# Equus caballus RNA binding motif protein 14 (RBM14)

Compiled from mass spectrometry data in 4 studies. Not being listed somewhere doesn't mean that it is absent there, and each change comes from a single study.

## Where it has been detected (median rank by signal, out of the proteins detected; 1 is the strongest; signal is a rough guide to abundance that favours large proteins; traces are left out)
myofibroblasts [#760 of 3200 (1 study)]
common digital extensor tendon [#1900 of 3800 (1 study)]
articular cartilage [#1700 of 3000 (1 study)]
superficial digital flexor tendon [#2100 of 4600 (1 study)]
deep digital flexor tendon [#2000 of 3900 (1 study)]
right atrium [#2000 of 3000 (1 study)]
left atrium [#2100 of 3100 (1 study)]